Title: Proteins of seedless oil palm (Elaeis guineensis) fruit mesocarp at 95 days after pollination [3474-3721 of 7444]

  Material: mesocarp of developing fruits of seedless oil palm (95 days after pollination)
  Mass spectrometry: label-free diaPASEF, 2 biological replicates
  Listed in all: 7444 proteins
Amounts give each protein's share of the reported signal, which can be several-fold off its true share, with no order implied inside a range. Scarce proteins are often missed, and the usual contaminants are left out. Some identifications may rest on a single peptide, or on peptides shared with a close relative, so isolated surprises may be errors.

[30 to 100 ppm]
ncbi_105036983 (XP_010910997.1 LOW QUALITY PROTEIN: threonine synthase, chloroplastic-like); ncbi_105051467 (XP_010930239.1 protein FATTY ACID EXPORT 5); ncbi_105058959 (XP_010940353.1 actin-related protein 4).

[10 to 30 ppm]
ncbi_105032009 (XP_010904628.1 LOW QUALITY PROTEIN: alanine--tRNA ligase-like); ncbi_105032010 (XP_010904629.1 uncharacterized protein LOC105032010 isoform X1); ncbi_105032035 (XP_010904706.1 transmembrane 9 superfamily member 7 isoform X1); ncbi_105032199 (XP_010904879.1 apoptosis inhibitor 5-like protein API5); ncbi_105032397 (XP_010905143.1 chloroplast envelope quinone oxidoreductase homolog); ncbi_105032405 (XP_010905153.1 protein TIC 22-like, chloroplastic); ncbi_105032435 (XP_010905189.1 6-phosphogluconate dehydrogenase, decarboxylating 1, chloroplastic); ncbi_105032900 (XP_029116992.1 cinnamoyl-CoA reductase 2).
ncbi_105033071 (XP_029117044.1 protein IQ-DOMAIN 1 isoform X1); ncbi_105033367 (XP_010906440.1 thaumatin-like protein); ncbi_105033549 (XP_010906714.1 CCR4-NOT transcription complex subunit 3 isoform X1); ncbi_105033589 (XP_010906753.1 serine carboxypeptidase-like); ncbi_105033731 (XP_010906939.1 actin-histidine N-methyltransferase isoform X1); ncbi_105033932 (XP_010907219.1 putative uncharacterized protein YDL057W); ncbi_105034030 (XP_010907355.1 protein ACCUMULATION AND REPLICATION OF CHLOROPLASTS 6, chloroplastic isoform X1); ncbi_105034235 (XP_010907599.1 pentatricopeptide repeat-containing protein At1g80270, mitochondrial).
ncbi_105034317 (XP_010907723.1 GRF-interacting factor 1 isoform X1); ncbi_105034482 (XP_010907972.1 uncharacterized protein LOC105034482); ncbi_105034681 (XP_010908221.1 peroxidase 1); ncbi_105034813 (XP_010908411.1 importin beta-like SAD2); ncbi_105034838 (XP_010908446.1 uncharacterized protein LOC105034838 isoform X1); ncbi_105034867 (XP_010908488.1 la-related protein 6B); ncbi_105035213 (XP_010908978.1 flowering time control protein FPA); ncbi_105035268 (XP_010909082.1 zinc finger protein zpr1 isoform X1).
ncbi_105035404 (XP_010909252.1 elongation factor Tu, mitochondrial); ncbi_105035425 (XP_010909273.1 ferredoxin C 1, chloroplastic); ncbi_105035517 (XP_010909401.1 cycloartenol-C-24-methyltransferase); ncbi_105035571 (XP_010909475.2 LOW QUALITY PROTEIN: outer envelope protein 61-like); ncbi_105035754 (XP_010909743.1 glycine--tRNA ligase, mitochondrial 1); ncbi_105035864 (XP_010909877.1 aspartic proteinase-like protein 2 isoform X1); ncbi_105036327 (XP_010910401.1 uncharacterized protein LOC105036327); ncbi_105036375 (XP_010910448.1 bifunctional TENA2 protein).
ncbi_105036383 (XP_010910453.1 receptor-like serine/threonine-protein kinase SD1-8 isoform X1); ncbi_105036431 (XP_010910500.1 allene oxide synthase 1, chloroplastic); ncbi_105036497 (XP_010910563.1 alpha-humulene synthase isoform X1); ncbi_105037203 (XP_010924618.1 calcyclin-binding protein); ncbi_105037230 (XP_010911225.1 farnesylcysteine lyase); ncbi_105037419 (XP_010911388.2 receptor-like protein CLAVATA2, partial); ncbi_105037826 (XP_010911747.1 probable histone H2A.2); ncbi_105037984 (XP_010911937.1 PTI1-like tyrosine-protein kinase At3g15890).
ncbi_105037991 (XP_019703487.1 glycine-rich RNA-binding protein RZ1A); ncbi_105038032 (XP_010912014.1 polypyrimidine tract-binding protein homolog 3 isoform X1); ncbi_105038035 (XP_019704200.1 protein S-acyltransferase 8); ncbi_105038154 (XP_010912169.1 chaperone protein dnaJ 8, chloroplastic); ncbi_105038209 (XP_010912237.1 2-carboxy-D-arabinitol-1-phosphatase); ncbi_105038277 (XP_010912328.1 nicalin isoform X1); ncbi_105038372 (XP_010912465.1 protein RALF-like 34); ncbi_105038463 (XP_010912607.1 N-terminal acetyltransferase A complex auxiliary subunit NAA15).
ncbi_105038519 (XP_010912651.1 prohibitin-1, mitochondrial); ncbi_105038578 (XP_010912729.1 cinnamoyl-CoA reductase 1); ncbi_105038595 (XP_010912746.1 preprotein translocase subunit SECE1); ncbi_105038789 (XP_010912992.1 general negative regulator of transcription subunit 3 isoform X1); ncbi_105038995 (XP_010913254.1 uncharacterized protein LOC105038995); ncbi_105039157 (XP_010913491.1 LOW QUALITY PROTEIN: GPI ethanolamine phosphate transferase 1); ncbi_105039191 (XP_010913559.1 AP-1 complex subunit gamma-2); ncbi_105039208 (XP_010913586.1 calcium sensing receptor, chloroplastic).
ncbi_105039260 (XP_010913651.1 uncharacterized protein LOC105039260); ncbi_105039472 (XP_019703968.1 SURP and G-patch domain-containing protein 1-like protein); ncbi_105039687 (XP_010914236.1 UDP-N-acetylglucosamine diphosphorylase 1 isoform X1); ncbi_105039699 (XP_010914254.1 allantoate deiminase 2 isoform X1); ncbi_105039708 (XP_019704086.1 haloacid dehalogenase-like hydrolase domain-containing protein 3 isoform X1); ncbi_105039720 (XP_010914286.1 uncharacterized protein LOC105039720); ncbi_105039723 (XP_010914289.1 vacuolar-sorting receptor 6); ncbi_105039846 (XP_010914449.1 auxilin-related protein 2 isoform X1).
ncbi_105039887 (XP_010914499.1 uncharacterized protein LOC105039887); ncbi_105040182 (XP_010914895.1 transcription factor HY5); ncbi_105040405 (XP_010915213.1 DEAD-box ATP-dependent RNA helicase 20); ncbi_105040443 (XP_010915267.1 receptor-like serine/threonine-protein kinase ALE2 isoform X1); ncbi_105040526 (XP_010915385.1 clavaminate synthase-like protein At3g21360); ncbi_105040568 (XP_010915451.1 serine/threonine-protein phosphatase 5); ncbi_105040773 (XP_010915763.1 ultraviolet-B receptor UVR8 isoform X1); ncbi_105040831 (XP_010915835.1 D-amino-acid transaminase, chloroplastic isoform X1).
ncbi_105041067 (XP_010916160.1 uncharacterized protein LOC105041067); ncbi_105041153 (XP_010916299.1 fruit protein pKIWI502); ncbi_105041395 (XP_010916665.1 AP-4 complex subunit mu); ncbi_105041623 (XP_010916890.1 uncharacterized protein LOC105041623); ncbi_105041665 (XP_010916943.1 LRR receptor kinase BAK1); ncbi_105042355 (XP_010917830.1 uncharacterized protein LOC105042355); ncbi_105042390 (XP_010917869.1 uncharacterized protein LOC105042390 isoform X1); ncbi_105042940 (XP_010918615.1 serine carboxypeptidase-like).
ncbi_105042955 (XP_010918634.1 uncharacterized protein LOC105042955); ncbi_105042962 (XP_010918642.1 protein PTST homolog 3, chloroplastic isoform X1); ncbi_105043305 (XP_010919104.1 receptor-like protein kinase HERK 1); ncbi_105043431 (XP_010919275.1 probable trehalase); ncbi_105043515 (XP_010919392.1 protein CHAPERONE-LIKE PROTEIN OF POR1, chloroplastic); ncbi_105043583 (XP_010919459.1 elongation factor G-2, chloroplastic); ncbi_105043611 (XP_010919509.1 vesicle-associated protein 1-3 isoform X1); ncbi_105043802 (XP_010919818.1 LOW QUALITY PROTEIN: poly(U)-specific endoribonuclease-A).
ncbi_105043833 (XP_010919853.1 tobamovirus multiplication protein 2A); ncbi_105044292 (XP_010920417.1 double-stranded RNA-binding protein 6); ncbi_105044310 (XP_010920463.1 synaptotagmin-3); ncbi_105044311 (XP_010920464.1 uncharacterized protein LOC105044311); ncbi_105044464 (XP_010920679.1 40S ribosomal protein S15a); ncbi_105044506 (XP_010920738.1 60S ribosomal protein L35); ncbi_105044664 (XP_010920941.1 mitogen-activated protein kinase 5); ncbi_105044816 (XP_010921140.1 protein ACTIVITY OF BC1 COMPLEX KINASE 3, chloroplastic).
ncbi_105044876 (XP_010921236.1 uncharacterized protein LOC105044876); ncbi_105044879 (XP_010921245.2 2,3-bisphosphoglycerate-independent phosphoglycerate mutase isoform X1); ncbi_105045000 (XP_010921442.1 probable enoyl-CoA hydratase 1, peroxisomal); ncbi_105045248 (XP_010921769.1 cullin-1); ncbi_105045400 (XP_010921968.1 isoleucine--tRNA ligase, cytoplasmic isoform X1); ncbi_105045589 (XP_010922242.1 uncharacterized protein LOC105045589); ncbi_105045636 (XP_010922289.1 peptidyl-prolyl cis-trans isomerase FKBP20-1); ncbi_105045784 (XP_010922489.1 protein TONNEAU 1a).
ncbi_105046023 (XP_010922801.1 uncharacterized protein LOC105046023); ncbi_105046081 (XP_010922880.1 zinc finger protein VAR3, chloroplastic); ncbi_105046267 (XP_010923110.1 uncharacterized acetyltransferase At3g50280); ncbi_105046284 (XP_019706257.1 LOW QUALITY PROTEIN: alpha-glucan phosphorylase, H isozyme); ncbi_105046681 (XP_010923643.1 proteasome subunit beta type-2-B); ncbi_105046811 (XP_010923835.1 uncharacterized protein LOC105046811); ncbi_105046984 (XP_010924048.1 protein THYLAKOID FORMATION1, chloroplastic); ncbi_105047296 (XP_019707013.1 LOW QUALITY PROTEIN: clathrin interactor EPSIN 1-like).
ncbi_105047367 (XP_010924581.1 golgin candidate 5 isoform X1); ncbi_105047395 (XP_010924615.1 ubiquitin-conjugating enzyme E2 36 isoform X1); ncbi_105047647 (XP_010924972.1 casein kinase 1-like protein 2); ncbi_105047790 (XP_010925182.1 uncharacterized protein LOC105047790 isoform X1); ncbi_105048153 (XP_019707130.1 uncharacterized protein LOC105048153 isoform X1); ncbi_105048184 (XP_010925706.1 scopoletin glucosyltransferase); ncbi_105048426 (XP_010926057.1 aldehyde dehydrogenase family 2 member C4); ncbi_105048522 (XP_010926146.1 uncharacterized protein DDB_G0275933).
ncbi_105048551 (XP_010926197.1 aspartic proteinase oryzasin-1 isoform X1); ncbi_105048582 (XP_010926229.1 co-chaperone protein p23-1); ncbi_105048746 (XP_010926484.2 GTPase activating protein 1); ncbi_105048926 (XP_010926723.1 uridine kinase-like protein 1, chloroplastic); ncbi_105048978 (XP_010926802.1 60S ribosomal protein L7a-1); ncbi_105049063 (XP_010926900.1 uncharacterized protein LOC105049063); ncbi_105049113 (XP_010926975.1 uncharacterized protein LOC105049113); ncbi_105049335 (XP_010927260.3 60S ribosomal protein L7-4 isoform X1).
ncbi_105049378 (XP_010927301.1 RNA-binding protein 38); ncbi_105049393 (XP_010927318.1 AT-hook motif nuclear-localized protein 10); ncbi_105049398 (XP_010927324.1 uncharacterized protein LOC105049398); ncbi_105049437 (XP_010927378.1 PTI1-like tyrosine-protein kinase At3g15890); ncbi_105049508 (XP_010927463.1 phototropin-2 isoform X1); ncbi_105049554 (XP_010927536.1 eukaryotic translation initiation factor 4B1); ncbi_105049693 (XP_010927737.1 uncharacterized protein LOC105049693); ncbi_105049781 (XP_010927869.1 40S ribosomal protein S18).
ncbi_105049809 (XP_010927874.1 fructokinase-2); ncbi_105049970 (XP_010928109.1 uncharacterized protein LOC105049970); ncbi_105050026 (XP_010928169.1 uncharacterized protein LOC105050026 isoform X1); ncbi_105050030 (XP_010928182.1 uncharacterized protein LOC105050030); ncbi_105050105 (XP_010928277.1 protein MEMO1 isoform X1); ncbi_105050126 (XP_019708128.1 formamidopyrimidine-DNA glycosylase isoform X3); ncbi_105050154 (XP_010928365.1 uncharacterized protein At4g06744); ncbi_105050289 (XP_010928551.1 peroxidase 31).
ncbi_105050294 (XP_029121985.1 LOW QUALITY PROTEIN: nuclear-pore anchor); ncbi_105050326 (XP_010928600.1 serine/arginine-rich splicing factor RSZ21A); ncbi_105050367 (XP_010928647.1 FGGY carbohydrate kinase domain-containing protein isoform X1); ncbi_105050432 (XP_010928749.1 protein starmaker); ncbi_105050466 (XP_010928797.1 AT-rich interactive domain-containing protein 5); ncbi_105050658 (XP_010929073.1 UDP-glycosyltransferase 71K1); ncbi_105050859 (XP_029123049.1 protein FLX-like 1); ncbi_105050963 (XP_010929492.1 histidine biosynthesis bifunctional protein hisIE, chloroplastic isoform X1).
ncbi_105051169 (XP_010929781.1 norbelladine 4'-O-methyltransferase); ncbi_105051195 (XP_010929807.1 eukaryotic translation initiation factor 3 subunit H); ncbi_105051591 (XP_010930417.1 putative 12-oxophytodienoate reductase 11 isoform X1); ncbi_105051667 (XP_010930501.1 non-lysosomal glucosylceramidase isoform X1); ncbi_105051691 (XP_010930546.1 cleft lip and palate transmembrane protein 1 homolog); ncbi_105051761 (XP_010930655.1 2-oxoisovalerate dehydrogenase subunit alpha 2, mitochondrial isoform X1); ncbi_105051780 (XP_010930680.1 LOW QUALITY PROTEIN: dihydrolipoyllysine-residue acetyltransferase component 5 of pyruvate dehydrogenase complex, chloroplastic); ncbi_105051827 (XP_010930752.1 short-chain dehydrogenase TIC 32, chloroplastic isoform X1).
ncbi_105052218 (XP_010931257.1 fasciclin-like arabinogalactan protein 4); ncbi_105052383 (XP_010931472.1 uncharacterized protein LOC105052383 isoform X1); ncbi_105052477 (XP_010931598.1 protein YIPF5 homolog); ncbi_105052503 (XP_010931635.1 uncharacterized protein LOC105052503 isoform X1); ncbi_105052675 (XP_010931880.1 probable NAD(P)H dehydrogenase (quinone) FQR1-like 1); ncbi_105052693 (XP_010931905.1 external alternative NAD(P)H-ubiquinone oxidoreductase B3, mitochondrial isoform X1); ncbi_105052699 (XP_010931913.1 ADP-ribosylation factor GTPase-activating protein AGD5); ncbi_105052732 (XP_010931957.1 UPF0613 protein PB24D3.06c isoform X1).
ncbi_105052847 (XP_010932106.1 psbP domain-containing protein 3, chloroplastic isoform X1); ncbi_105052955 (XP_010932243.1 nuclear pore complex protein GP210); ncbi_105053214 (XP_010932604.1 protein CURVATURE THYLAKOID 1A, chloroplastic); ncbi_105053250 (XP_010932648.1 5-methyltetrahydropteroyltriglutamate--homocysteine methyltransferase 2); ncbi_105053506 (XP_010932997.1 bifunctional epoxide hydrolase 2); ncbi_105053604 (XP_010933142.1 purple acid phosphatase isoform X1); ncbi_105053671 (XP_010933228.1 60S ribosomal protein L21-1); ncbi_105053740 (XP_010933314.1 cactin).
ncbi_105053896 (XP_010933532.1 ras-related protein RABH1b); ncbi_105053920 (XP_010933561.1 light-harvesting complex-like protein 3 isotype 1, chloroplastic); ncbi_105053932 (XP_010933572.1 dol-P-Man:Man(7)GlcNAc(2)-PP-Dol alpha-1,6-mannosyltransferase isoform X1); ncbi_105054090 (XP_010933796.1 mitochondrial import inner membrane translocase subunit TIM23-1); ncbi_105054145 (XP_010933889.1 peroxisomal membrane protein 11-5); ncbi_105054292 (XP_010934086.1 synaptotagmin-4 isoform X1); ncbi_105054388 (XP_010934174.1 uncharacterized protein LOC105054388 isoform X1); ncbi_105054518 (XP_010934349.1 uncharacterized protein LOC105054518).
ncbi_105054714 (XP_010934583.1 protein FMP32, mitochondrial); ncbi_105054864 (XP_010934791.1 uncharacterized protein LOC105054864); ncbi_105054899 (XP_010934831.1 acyl-CoA-binding domain-containing protein 4); ncbi_105054914 (XP_019709562.1 uncharacterized protein LOC105054914); ncbi_105055015 (XP_010935003.1 AP-2 complex subunit mu isoform X1); ncbi_105055124 (XP_010935150.1 peroxidase 64); ncbi_105055144 (XP_010935183.1 phospholipase D delta isoform X1); ncbi_105055180 (XP_010935231.1 protein starmaker isoform X1).
ncbi_105055199 (XP_010935253.1 uncharacterized protein LOC105055199); ncbi_105055213 (XP_019709767.1 ubiquitin domain-containing protein DSK2a isoform X1); ncbi_105055229 (XP_010935296.1 heterogeneous nuclear ribonucleoprotein H2 isoform X1); ncbi_105055244 (XP_010935314.1 epidermal growth factor receptor substrate 15); ncbi_105055262 (XP_010935337.1 nudix hydrolase 23, chloroplastic); ncbi_105055273 (XP_010935348.1 peptidyl-prolyl cis-trans isomerase FKBP18, chloroplastic); ncbi_105055289 (XP_010935376.1 ras-related protein RHN1 isoform X1); ncbi_105055390 (XP_010935480.1 protein BRICK 1).
ncbi_105055433 (XP_010935542.1 dolichyl-diphosphooligosaccharide--protein glycosyltransferase subunit STT3B); ncbi_105055462 (XP_010935578.1 uncharacterized protein LOC105055462); ncbi_105055582 (XP_029123547.1 serine/threonine-protein phosphatase PP1 isoform X1); ncbi_105055743 (XP_010936008.1 rho GDP-dissociation inhibitor 1); ncbi_105056089 (XP_010936467.1 putative G3BP-like protein); ncbi_105056378 (XP_010936851.1 protein OPI10 homolog); ncbi_105056420 (XP_010936910.1 splicing factor U2af large subunit B isoform X1); ncbi_105056492 (XP_010937011.1 protein NRT1/ PTR FAMILY 8.3).
ncbi_105056800 (XP_010937415.2 haloacid dehalogenase-like hydrolase domain-containing protein At4g39970); ncbi_105056820 (XP_019710073.1 serine/arginine-rich splicing factor SC35); ncbi_105057003 (XP_010937725.1 protein SLOW GREEN 1, chloroplastic-like); ncbi_105057214 (XP_010938027.1 transmembrane protein 87A); ncbi_105057220 (XP_010938035.1 receptor-like protein kinase FERONIA); ncbi_105057234 (XP_010938064.1 quinone oxidoreductase-like protein 2 homolog isoform X1); ncbi_105057344 (XP_010938247.1 RNA polymerase II-associated protein 3 isoform X1); ncbi_105057393 (XP_010938294.1 argininosuccinate lyase, chloroplastic).
ncbi_105057505 (XP_010938437.1 psbP domain-containing protein 7, chloroplastic); ncbi_105057608 (XP_010938561.1 ankyrin repeat-containing protein P16F5.05c); ncbi_105057857 (XP_010938866.1 uncharacterized protein At4g15545 isoform X1); ncbi_105058569 (XP_010939871.1 uncharacterized protein LOC105058569 isoform X1); ncbi_105058614 (XP_010939895.1 proteasome subunit alpha type-6); ncbi_105058875 (XP_010940236.1 callose synthase 3); ncbi_105059148 (XP_010940671.1 beta-adaptin-like protein C); ncbi_105059160 (XP_010940687.1 peptidyl-prolyl cis-trans isomerase CYP21-4).
ncbi_105059170 (XP_010940697.1 exosome complex component CSL4 isoform X1); ncbi_105059278 (XP_010940823.1 protein CDI); ncbi_105059341 (XP_029124474.1 sorbitol dehydrogenase); ncbi_105059404 (XP_010940988.1 ornithine aminotransferase, mitochondrial); ncbi_105059412 (XP_010941001.1 GDP-mannose 4,6 dehydratase 1); ncbi_105059490 (XP_029116167.1 transmembrane protein 120 homolog isoform X1); ncbi_105059589 (XP_010941242.1 iron-sulfur cluster co-chaperone protein HscB homolog isoform X1); ncbi_105059736 (XP_010941452.1 glutamate--tRNA ligase, cytoplasmic).
ncbi_105060007 (XP_010941859.1 protein DMR6-LIKE OXYGENASE 2); ncbi_105060157 (XP_010942070.1 uncharacterized protein LOC105060157); ncbi_105060239 (XP_010942153.1 transmembrane 9 superfamily member 11); ncbi_105060347 (XP_010942312.2 glyceraldehyde-3-phosphate dehydrogenase A, chloroplastic); ncbi_105060389 (XP_010942365.1 uncharacterized protein LOC105060389 isoform X1); ncbi_105060504 (XP_010942542.1 sufE-like protein 1, chloroplastic/mitochondrial); ncbi_105060570 (XP_010942643.1 phosphoribosylaminoimidazole-succinocarboxamide synthase, chloroplastic isoform X1); ncbi_105060764 (XP_010942907.1 vacuolar protein sorting-associated protein 32 homolog 2).
ncbi_105061006 (XP_010943217.1 gallate 1-beta-glucosyltransferase); ncbi_105061568 (XP_010943963.1 serine/threonine-protein kinase 3/4 isoform X1); ncbi_105061575 (XP_010943973.1 30S ribosomal protein S5, chloroplastic); ncbi_114913984 (XP_029119308.1 uncharacterized protein LOC114913984); ncbi_114914202 (XP_029120534.1 uncharacterized protein LOC114914202).